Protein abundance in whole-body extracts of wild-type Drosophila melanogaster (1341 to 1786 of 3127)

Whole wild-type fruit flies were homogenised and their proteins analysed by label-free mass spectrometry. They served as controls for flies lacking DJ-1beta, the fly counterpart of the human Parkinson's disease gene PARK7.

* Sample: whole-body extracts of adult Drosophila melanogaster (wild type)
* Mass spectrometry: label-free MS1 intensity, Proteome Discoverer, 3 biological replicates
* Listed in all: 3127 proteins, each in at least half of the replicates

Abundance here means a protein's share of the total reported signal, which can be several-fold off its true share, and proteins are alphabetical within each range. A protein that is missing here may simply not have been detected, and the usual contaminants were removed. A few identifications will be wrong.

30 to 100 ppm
* Angiotensin-converting enzyme-related protein (Acer) [Q9VLJ6]
* Amun [FBpp0292399]
* NIF3-like protein 1 (anon-35F/36A) [Q9NK57]
* Acidic leucine-rich nuclear phosphoprotein 32 family member A (Anp32a) [Q9V895]
* Activity-regulated cytoskeleton associated protein 1 (Arc1) [Q7K1U0]
* Endoribonuclease Arlr (Arlr) [Q9VZ49]
* Betaine-homocysteine S-methyltransferase (Bhmt) [Q9VJ31]
* LDLR chaperone boca (boca) [Q8T9B6]
* brp [FBpp0293597]
* CG10289 [FBpp0076727]
* Probable protein phosphatase CG10417 (CG10417) [Q7K4Q5]
* CG10802 [FBpp0070543]
* CG10924 [FBpp0085878]
* CG12279 [FBpp0082125]
* Beta-lactamase-like protein 2 homolog (CG12375) [Q9VLS9]
* CG12896 [FBpp0087406]
* CG13083 [FBpp0080783]
* CG13506 [FBpp0309753]
* KIF-binding protein (CG14043) [Q9VMX1]
* CG14997 [FBpp0073081]
* CG15293 [FBpp0080177]
* ATPase ASNA1 homolog (CG1598) [Q7JWD3]
* CG1681 [FBpp0073609]
* CG17027 [FBpp0075271]
* CG17560 [FBpp0082780]
* CG17597 [FBpp0080666]
* CG18624 [FBpp0309149]
* CG2004 [FBpp0305176]
* CG2025 [FBpp0073438]
* Probable alpha-aspartyl dipeptidase (CG2200) [Q9VYH3]
* CG30022 [FBpp0288428]
* CG30373 [FBpp0087882]
* CG31673 [FBpp0080951]
* CG32633 [FBpp0302579]
* CG33158 [FBpp0075148]
* CG42336 [FBpp0289134]
* CG44250 [FBpp0308250]
* CG4603 [FBpp0303184]
* CG4849 [FBpp0084626]
* CG4872 [FBpp0074113]
* UNC93-like protein (CG4928) [Q9Y115]
* CG5126 [FBpp0077643]
* CG5131 [FBpp0080537]
* CG5793 [FBpp0293256]
* CG6055 [FBpp0079077]
* CG6415 [FBpp0079697]
* CG6617 [FBpp0074386]
* CG6972 [FBpp0312598]
* CG7789 [FBpp0084849]
* CG7966 [FBpp0082183]
* CG8001 [FBpp0306198]
* CG8128 [FBpp0309990]
* Putative fatty acyl-CoA reductase CG8306 (CG8306) [Q960W6]
* CG8613 [FBpp0086674]
* CG8839 [FBpp0087071]
* CG9380 [FBpp0305375]
* CG9531 [FBpp0303612]
* Anamorsin homolog (CIAPIN1) [Q9V3Y2]
* Casein kinase II subunit beta (CkIIbeta) [P08182]
* Contactin (Cont) [Q9VN14]
* Centrosome-associated zinc finger protein Cp190 (Cp190) [Q24478]
* F-actin-capping protein subunit beta (cpb) [P48603]
* Cpr66D [FBpp0076294]
* Probable cytochrome P450 28d1 (Cyp28d1) [Q9VMT5]
* Dynactin subunit 1 (DCTN1-p150) [P13496]
* Density-regulated protein homolog (DENR) [Q9VX98]
* Guanine deaminase (DhpD) [Q9VMY9]
* Dlic [FBpp0073299]
* DnaJ protein homolog 1 (DnaJ-1) [Q24133]
* Ubiquitin-conjugating enzyme E2-17 kDa (eff) [P25867]
* Esyt2 [FBpp0297166]
* Fas2 [FBpp0310127]
* glo [FBpp0088856]
* Grasp65 [FBpp0074664]
* Idgf3 [FBpp0080420]
* jbug [FBpp0303267]
* Jheh2 [FBpp0088908]
* l(2)k09913 [FBpp0071871]
* Lcp65Ag3 [FBpp0076769]
* DNA replication licensing factor Mcm3 (Mcm3) [Q9XYU1]
* mRpL4 [FBpp0080401]
* mRpL46 [FBpp0072659]
* mRpS34 [FBpp0075138]
* Single-stranded DNA-binding protein, mitochondrial (mtSSB) [P54622]
* mub [FBpp0293521]
* Neurexin-4 (Nrx-IV) [Q94887]
* tRNA (cytosine(34)-C(5))-methyltransferase (Nsun2) [Q9W4M9]
* NTPase [FBpp0304733]
* P58IPK [FBpp0081552]
* Platelet-activating factor acetylhydrolase IB subunit beta homolog (Paf-AHalpha) [Q9VXP4]
* Papss [FBpp0074655]
* Phosducin-like protein 2 (PhLP2) [Q8MR62]
* PP2A-B' [FBpp0307570]
* Ribonucleoside-diphosphate reductase large subunit (RnrL) [P48591]
* RPA2 [FBpp0305226]
* rRNA biogenesis protein RRP5 (Rrp5) [Q9VC94]
* Xanthine dehydrogenase (ry) [P10351]
* DnaJ homolog shv (shv) [Q9VPQ2]
* Sip1 [FBpp0086065]
* Protein slender lobes (sle) [Q8INM3]
* Snx6 [FBpp0079247]
* Spn43Ab [FBpp0099762]
* Srp54k [FBpp0076872]
* TER94 [FBpp0310395]
* Protein tudor (tud) [P25823]
* Protein phosphatase PP2A 55 kDa regulatory subunit (tws) [P36872]
* Ubiquitin-conjugating enzyme E2-22 kDa (Ubc4) [P52486]
* Ubiquitin-fold modifier 1 (Ufm1) [A8DYH2]
* Ugt36Bc [FBpp0080468]
* wdb [FBpp0084574]

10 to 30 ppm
* Aats-trp [FBpp0081461]
* Acn [FBpp0307803]
* A-kinase anchor protein 200 (Akap200) [Q9VLL3]
* alph [FBpp0084809]
* Angiotensin-converting enzyme (Ance) [Q10714]
* AP-1gamma [FBpp0071230]
* Nedd8-activating enzyme E1 regulatory subunit (APP-BP1) [Q9VTE9]
* Adenine phosphoribosyltransferase (Aprt) [P12426]
* aret [FBpp0304034]
* ArfGAP3 [FBpp0304160]
* arg [FBpp0070083]
* Actin-related protein 2 (Arp2) [P45888]
* Actin-related protein 2/3 complex subunit 2 (Arpc2) [Q9VIM5]
* Arpc5 [FBpp0307163]
* Phosrestin-2 (Arr1) [P15372]
* asparagine-synthetase [FBpp0089009]
* Ataxin-2 homolog (Atx2) [Q8SWR8]
* Aut1 [FBpp0074822]
* Axotactin (axo) [M9PE65]
* babos [FBpp0308622]
* Protein borderless (bdl) [Q9U4G1]
* Probable malonyl-CoA-acyl carrier protein transacylase, mitochondrial (beg) [Q8T3L6]
* Tubulin beta-3 chain (betaTub60D) [P08841]
* bl [FBpp0089363]
* Mitochondrial import inner membrane translocase subunit Tim16 (blp) [Q9VF08]
* Small ribosomal subunit protein uS15m (bonsai) [Q8WTC1]
* by [FBpp0291577]
* Nuclear cap-binding protein subunit 1 (Cbp80) [Q7K4N3]
* Cdc42 homolog (Cdc42) [P40793]
* Phosphatidate cytidylyltransferase, photoreceptor-specific (Cds) [P56079]
* CG10098 [FBpp0081084]
* CG10126 [FBpp0082155]
* CG10184 [FBpp0083872]
* CG10361 [FBpp0075815]
* CG10418 [FBpp0075686]
* CG10472 [FBpp0076774]
* CG10512 [FBpp0077954]
* CG10514 [FBpp0084238]
* CG11381 [FBpp0070196]
* CG11594 [FBpp0301544]
* CG11784 [FBpp0291657]
* CG11878 [FBpp0084196]
* CG12065 [FBpp0289975]
* CG12162 [FBpp0078330]
* Histone PARylation factor 1-like (CG1218) [Q9VNI3]
* CG1240 [FBpp0072839]
* CG12413 [FBpp0084662]
* CG12736 [FBpp0088054]
* CG13023 [FBpp0075067]
* CG13044 [FBpp0075225]
* Ribosomal L1 domain-containing protein CG13096 (CG13096) [Q9VLK2]
* CG13114 [FBpp0271837]
* CG13907 [FBpp0072490]
* CG13993 [FBpp0078822]
* CG14629 [FBpp0070172]
* CG14786 [FBpp0070221]
* CG14961 [FBpp0072933]
* CG15067 [FBpp0085907]
* CG15201 [FBpp0073295]
* CG15531 [FBpp0084938]
* CG15570 [FBpp0070613]
* CG15784 [FBpp0309402]
* CG1600 [FBpp0088031]
* CG1665 [FBpp0087562]
* CG16826 [FBpp0080043]
* CG17029 [FBpp0305752]
* CG1703 [FBpp0310240]
* c-Myc-binding protein homolog (CG17202) [Q9VG76]
* CG17271 [FBpp0083397]
* CG17562 [FBpp0082779]
* CG17593 [FBpp0305448]
* CG1774 [FBpp0310455]
* CG17765 [FBpp0087367]
* CG18347 [FBpp0306270]
* CG1902 [FBpp0087615]
* CG1943 [FBpp0081149]
* CG2187 [FBpp0292438]
* CG2680 [FBpp0271787]
* CG2807 [FBpp0077728]
* CG30159 [FBpp0088701]
* CG30185 [FBpp0071969]
* CDK5RAP3 protein homolog (CG30291) [Q95SK3]
* CG3106 [FBpp0071338]
* CG31086 [FBpp0084362]
* CG31104 [FBpp0084200]
* CG31150 [FBpp0082643]
* CG31249 [FBpp0082916]
* CG31288 [FBpp0084234]
* CG3164 [FBpp0077813]
* CG31650 [FBpp0291121]
* CG31758 [FBpp0306260]
* CG31974 [FBpp0290209]
* CG31997 [FBpp0088221]
* CG32066 [FBpp0076007]
* NFU1 iron-sulfur cluster scaffold homolog, mitochondrial (CG32500) [Q8SY96]
* CG3270 [FBpp0085457]
* Transmembrane protein 120 homolog (CG32795) [Q9U1M2]
* CG3287 [FBpp0307483]
* CG33098 [FBpp0304471]
* CG33214 [FBpp0304963]
* CG33722 [FBpp0081297]
* CG34228 [FBpp0111336]
* CG4020 [FBpp0305934]
* CG42492 [FBpp0289692]
* CG42569 [FBpp0290490]
* CG4289 [FBpp0077909]
* CG4300 [FBpp0312081]
* CG4461 [FBpp0076180]
* CG4593 [FBpp0309989]
* CG4753 [FBpp0075179]
* CG4847 [FBpp0086091]
* Ubiquitin thioesterase otubain-like (CG4968) [Q9VL00]
* CG4984 [FBpp0086022]
* CG5254 [FBpp0070129]
* CG5446 [FBpp0079969]
* CG5515 [FBpp0083959]
* CG5567 [FBpp0074927]
* CG5653 [FBpp0076286]
* CG5973 [FBpp0304798]
* CG6195 [FBpp0083213]
* CG6330 [FBpp0084457]
* CG6359 [FBpp0082111]
* Ribosome biogenesis protein WDR12 homolog (CG6724) [Q9VKQ3]
* CG6891 [FBpp0074402]
* CG6910 [FBpp0288569]
* CG7182 [FBpp0076400]
* CG7378 [FBpp0309670]
* Eukaryotic initiation factor 4A-III (CG7483) [Q9VHS8]
* Probable isoaspartyl peptidase/L-asparaginase CG7860 (CG7860) [Q9VXT7]
* CG7997 [FBpp0086315]
* CG8003 [FBpp0303962]
* CG8031 [FBpp0082187]
* CG8067 [FBpp0086721]
* CG8108 [FBpp0076069]
* CG8187 [FBpp0086488]
* CG8199 [FBpp0081545]
* CG8235 [FBpp0087757]
* CG8520 [FBpp0292314]
* CG8552 [FBpp0079257]
* CG8586 [FBpp0308443]
* Inosine triphosphate pyrophosphatase (CG8891) [Q9VMW7]
* NECAP-like protein CG9132 (CG9132) [Q9VXB0]
* Protein BCCIP homolog (CG9286) [Q9VFR0]
* CG9547 [FBpp0078893]
* CG9643 [FBpp0077359]
* CG9752 [FBpp0071542]
* Chro [FBpp0304363]
* Probable cytosolic iron-sulfur protein assembly protein Ciao1 (Ciao1) [Q7K1Y4]
* Cka [FBpp0297142]
* Casein kinase I isoform alpha (CkIalpha) [P54367]
* Restin homolog (CLIP-190) [Q9VJE5]
* Cytochrome c oxidase assembly factor 7 homolog (Coa7) [Q9W5N0]
* Congested-like trachea protein (colt) [Q9VQG4]
* Vesicle-fusing ATPase 1 (comt) [P46461]
* Cp7Fa [FBpp0099518]
* Cp7Fb [FBpp0071148]
* Cpr64Ab [FBpp0073109]
* Cpr64Ad [FBpp0073079]
* Cpr97Ea [FBpp0084506]
* Adapter molecule Crk (Crk) [Q9XYM0]
* COP9 signalosome complex subunit 3 (CSN3) [Q8SYG2]
* Probable cytochrome P450 6a20 (Cyp6a20) [Q9V773]
* Probable cytochrome P450 6a23 (Cyp6a23) [Q9V771]
* Dynactin subunit 2 (DCTN2-p50) [Q7K2D2]
* Aromatic-L-amino-acid decarboxylase (Ddc) [P05031]
* ATP-dependent RNA helicase DHX15 homolog (Dhx15) [Q7K3M5]
* Dynein light chain Tctex-type (Dlc90F) [Q94524]
* DNA ligase 1 (DNAlig1) [Q9W1H4]
* dp [FBpp0304622]
* FACT complex subunit spt16 (dre4) [Q8IRG6]
* Eukaryotic translation initiation factor 2A (eIF2A) [Q9VNX8]
* eIF2B-delta [FBpp0071923]
* eIF2B-epsilon [FBpp0070336]
* eIF2B-gamma [FBpp0086469]
* Elongator complex protein 4 (Elp4) [Q9VMQ7]
* Elongator complex protein 5 (Elp5) [Q24050]
* ER membrane protein complex subunit 8/9 homolog (EMC8-9) [Q9W1Y1]
* Endophilin-A (EndoA) [Q8T390]
* endos [FBpp0099873]
* fit [FBpp0083551]
* Fmo-2 [FBpp0085481]
* fray [FBpp0288649]
* Gal [FBpp0078861]
* Probable galactose-1-phosphate uridylyltransferase (Galt) [Q9VMA2]
* Tubulin gamma-2 chain (gammaTub37C) [P42271]
* H/ACA ribonucleoprotein complex subunit 1 (Gar1) [Q7KVQ0]
* Glycogen-binding subunit 76A (Gbs-76A) [Q9VVY3]
* Glutamate--cysteine ligase (Gclc) [Q9W3K5]
* Replication factor C subunit 1 (Gnf1) [P35600]
* Nuclear pore membrane glycoprotein 210 (Gp210) [A1Z6H7]
* Probable maleylacetoacetate isomerase 1 (GstZ1) [Q9VHD3]
* GIGYF family protein Gyf (Gyf) [Q7KQM6]
* Gyk [FBpp0072428]
* HDAC6 [FBpp0303431]
* His3.3A [FBpp0305716]
* Hmgs [FBpp0086291]
* how [FBpp0307182]
* I-2 [FBpp0111848]
* Ilk [FBpp0077962]
* Irp-1A [FBpp0083720]
* J domain-containing protein (jdp) [Q9TVP3]
* Jheh3 [FBpp0085804]
* Jwa [FBpp0309815]
* Kinesin-like protein Klp10A (Klp10A) [Q960Z0]
* Krueppel homolog 2 (Kr-h2) [Q9V447]
* l(1)G0289 [FBpp0071404]
* l(2)09851 [FBpp0307248]
* l(2)tid [FBpp0088955]
* Lachesin (Lac) [Q24372]
* RNA-binding protein lark (lark) [Q94901]
* lqf [FBpp0076509]
* lqfR [FBpp0288790]
* Lipid storage droplets surface-binding protein 1 (Lsd-1) [Q9VCI3]
* Lsd-2 [FBpp0110268]
* lwr [FBpp0077741]
* Protein mago nashi (mago) [P49028]
* DNA replication licensing factor Mcm2 (Mcm2) [P49735]
* MMS19 nucleotide excision repair protein (Mms19) [Q95U54]
* mor [FBpp0082692]
* mRpL15 [FBpp0077885]
* mRpL2 [FBpp0075941]
* Large ribosomal subunit protein uL24m (mRpL24) [Q9VMY1]
* Large ribosomal subunit protein bL28m (mRpL28) [Q9VMX0]
* mRpL3 [FBpp0073906]
* mRpL38 [FBpp0073719]
* mRpL40 [FBpp0081860]
* Large ribosomal subunit protein mL41 (mRpL41) [Q7JZM8]
* mRpL43 [FBpp0071993]
* mRpL47 [FBpp0081599]
* Large ribosomal subunit protein bL9m (mRpL9) [Q9VF89]
* Small ribosomal subunit protein uS10m (mRpS10) [Q9VFB2]
* mRpS17 [FBpp0072184]
* Small ribosomal subunit protein mS25 (mRpS25) [Q9VY28]
* mRpS31 [FBpp0075274]
* Small ribosomal subunit protein uS7m (mRpS7) [Q9VKX4]
* Cytochrome b (mt:Cyt-b) [P18935]
* Unconventional myosin ID (Myo31DF) [Q23978]
* nec [FBpp0088123]
* Deoxyhypusine hydroxylase (nero) [Q9V9U4]
* H/ACA ribonucleoprotein complex subunit 2 (NHP2) [Q9V3U2]
* Opsin Rh1 (ninaE) [P06002]
* Protein Notchless (Nle) [Q9VPR4]
* nocte [FBpp0071394]
* Nucleolar GTP-binding protein 1 (Non1) [Q9V411]
* nonA [FBpp0074012]
* Nopp140 [FBpp0305034]
* Not1 [FBpp0308486]
* Nuclear protein localization protein 4 homolog (Npl4) [Q9VBP9]
* nrm [FBpp0293373]
* Guanine nucleotide-binding protein-like 3 homolog (Ns1) [Q8MT06]
* Nuclear pore complex protein Nup205 (Nup205) [Q8IQV9]
* Nuclear pore complex protein Nup50 (Nup50) [Q7K0D8]
* Nuclear pore complex protein Nup93-1 (Nup93-1) [Q9XZ06]
* Probable 2-oxoadipate dehydrogenase complex component E1 homolog (Oadh) [Q9VA02]
* General odorant-binding protein 99a (Obp99a) [Q9VAJ4]
* Osbp [FBpp0084176]
* Otefin (Ote) [P20240]
* p24-2 [FBpp0081571]
* P5cr [FBpp0083127]
* par-1 [FBpp0303278]
* Pfrx [FBpp0074485]
* Serine/threonine-protein phosphatase Pgam5, mitochondrial (Pgam5) [O46084]
* PhKgamma [FBpp0290715]
* Pmm45A [FBpp0087711]
* Protein peanut (pnut) [P40797]
* Low molecular weight phosphotyrosine protein phosphatase 1 (primo-1) [P82890]
* Prosbeta5 [FBpp0087320]
* Prx6005 [FBpp0077368]
* Psi [FBpp0086222]
* Phagocyte signaling-impaired protein (psidin) [Q9VDQ7]
* pst [FBpp0271907]
* qm [FBpp0291255]
* Ras-related protein Rab-2 (Rab2) [O18333]
* Ras-related protein Rac1 (Rac1) [P40792]
* RanBP3 [FBpp0083859]
* Ras-like protein 1 (Ras85D) [P08646]
* 5'-3' exoribonuclease 2 homolog (Rat1) [Q9VM71]
* Rbcn-3A [FBpp0292404]
* RNA-binding protein 1 (Rbp1) [Q02427]
* Eye-specific diacylglycerol kinase (rdgA) [Q09103]
* Rhythmically expressed gene 2 protein (Reg-2) [Q94915]
* RfC38 [FBpp0079812]
* RIC-3 [FBpp0301757]
* Tubulin polymerization-promoting protein homolog (ringer) [Q9VV43]
* RpLP0-like [FBpp0087511]
* Exosome complex component RRP40 (Rrp40) [Q8IPX7]
* S6k [FBpp0305462]
* Phosphatidylinositol-3-phosphatase SAC1 (Sac1) [Q9W0I6]
* SC35 [FBpp0297362]
* Scox [FBpp0078688]
* Protein SEC13 homolog (Sec13) [Q9V3J4]
* Sec22 [FBpp0070136]
* Exocyst complex component 2 (Sec5) [Q9VQQ9]
* Thioredoxin reductase-like selenoprotein T homolog CG3887 (SelT) [Q9VMV6]
* Septin-2 (Septin2) [P54359]
* Splicing factor 3B subunit 3 (Sf3b3) [Q9W0M7]
* Salivary glue protein Sgs-3 (Sgs3) [P02840]
* SH3PX1 [FBpp0076142]
* Protein sly1 homolog (Slh) [Q24179]
* Small nuclear ribonucleoprotein-associated protein B (SmB) [Q05856]
* Probable small nuclear ribonucleoprotein Sm D1 (SmD1) [Q9VU02]
* Probable small nuclear ribonucleoprotein E (SmE) [Q9VLV5]
* Probable small nuclear ribonucleoprotein G (SNRPG) [Q9VXE0]
* Spaetzle-processing enzyme (SPE) [Q9VCJ8]
* Signal recognition particle 19 kDa protein (Srp19) [P49963]
* SrpRbeta [FBpp0076325]
* RNA polymerase II transcriptional coactivator (Ssb-c31a) [Q9VLR5]
* stai [FBpp0293447]
* Stromal interaction molecule homolog (Stim) [P83094]
* Cytoplasmic dynein 1 intermediate chain (sw) [Q24246]
* Tap42 [FBpp0080045]
* Tiggrin (Tig) [Q9VMD9]
* Mitochondrial import inner membrane translocase subunit Tim10 (Tim10) [Q9W2D6]
* Troponin C-akin-1 protein (Tina-1) [Q9W0Y1]
* TRAM [FBpp0070162]
* Trn [FBpp0076708]
* Trp1 [FBpp0079522]
* RNA-binding protein 8A (tsu) [Q9V535]
* Ubiquitin-like modifier-activating enzyme 5 (Uba5) [Q9VYY3]
* E3 UFM1-protein ligase 1 homolog (Ufl1) [Q9VI55]
* Ugt86Dd [FBpp0112233]
* veil [FBpp0309184]
* veli [FBpp0084162]
* vir-1 [FBpp0079971]
* vnc [FBpp0076077]
* Vacuolar protein sorting-associated protein 28 homolog (Vps28) [Q9V359]
* Vps35 [FBpp0071685]
* Vps4 [FBpp0074278]
* Charged multivesicular body protein 5 (Vps60) [Q9VVI9]
* whd [FBpp0290497]
* yellow-g [FBpp0072780]
* yellow-g2 [FBpp0072761]
* Ykt6 [FBpp0071049]
* ATP-dependent zinc metalloprotease YME1L (YME1L) [F3YDF1]
* zetaCOP [FBpp0075111]
* Zn72D [FBpp0302719]